== Tnip2, TNFAIP3-interacting protein 2 in Mus musculus ==

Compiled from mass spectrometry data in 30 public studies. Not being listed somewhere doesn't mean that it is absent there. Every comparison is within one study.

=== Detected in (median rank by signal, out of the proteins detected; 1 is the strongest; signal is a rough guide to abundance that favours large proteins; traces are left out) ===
femur  #1900 of 6200 (1 study)
brain endothelial cells  #1800 of 5500 (1 study)
Th2 cells  #2500 of 7200 (2 studies, 1800 to 3200)
pelvis  #2700 of 6100 (1 study)
Th17 cells  #2700 of 6000 (1 study)
glomerulus  #3000 of 6300 (1 study)
activated splenocytes  #3100 of 5000 (1 study)
liver-recruited macrophages  #3100 of 4600 (1 study)
lung  #3600 of 6000 (4 studies, 1800 to 5000)
peritoneal exudate cells  #3200 of 4700 (1 study)
lymph node T cells  #3900 of 7000 (1 study)
thoracic aorta  #4200 of 7900 (1 study)
bone marrow inflammatory monocytes  #4000 of 6700 (1 study)
B cells  #4100 of 6800 (2 studies, 3900 to 4400)
cultured microglia  #4400 of 7000 (1 study)
peritoneal macrophages  #4300 of 6800 (1 study)
E0771 cells  #4100 of 6000 (1 study)
CD8+ T cells  #4800 of 6900 (4 studies, 4500 to 5500)

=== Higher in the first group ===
activated vs naive [primary B cells from mouse lymph nodes]: 1.7× (n=3)
anti-CD40 + IL-4 (40 h) vs naive [B cells purified from lymph nodes of adult C57BL/6 mice]: 1.8× (n=3)
anti-IgM (40 h) vs naive [B cells purified from lymph nodes of adult C57BL/6 mice]: 2.1× (n=3)
anti-IgM + anti-CD40 (40 h) vs naive [B cells purified from lymph nodes of adult C57BL/6 mice]: 1.5× (n=3)
anti-IgM + anti-CD40 + IL-4 (40 h) vs naive [B cells purified from lymph nodes of adult C57BL/6 mice]: 1.8× (n=3)
anti-IgM + IL-4 (40 h) vs naive [B cells purified from lymph nodes of adult C57BL/6 mice]: 2.2× (n=3)
CD3/CD28 activation for 48 h vs non-stimulated, empty vector [primary CD4+ T cells from mice transduced with an empty vector]: 1.5× (n=4)
CD3/CD28 stimulation for 48 h vs not stimulated, Foxk1 knockout [CD8+ T cells from wild-type mice]: 3.7× (n=4)

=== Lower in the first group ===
TLR9 ligand added vs none, in wild-type B cells stimulated with anti-IgM and anti-CD40 [splenic CD23+ B cells from mice, purified and stimulated in vitro]: 1.5× (n=4)
TLR9 ligand added vs none, in Rock1 knockout B cells stimulated with anti-IgM and anti-CD40 [splenic CD23+ B cells from mice, purified and stimulated in vitro]: 1.5× (n=4)
zygotene vs leptotene spermatocytes [sorted male germ cells from mouse testis]: 2.7× (n=3)
IL-1β and IL-23 (psoriatic) vs IL-7 alone (homeostatic) [in vitro-expanded IL-17-producing γδ T cells from mouse lymph nodes]: 1.6× (n=12)

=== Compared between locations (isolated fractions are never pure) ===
sorted mast cells vs total peritoneal exudate cells [Mus musculus]: 3.7× lower (n=6)
exosomes vs parental cell lysate [Mus musculus T-cell blasts]: 7× higher (n=3)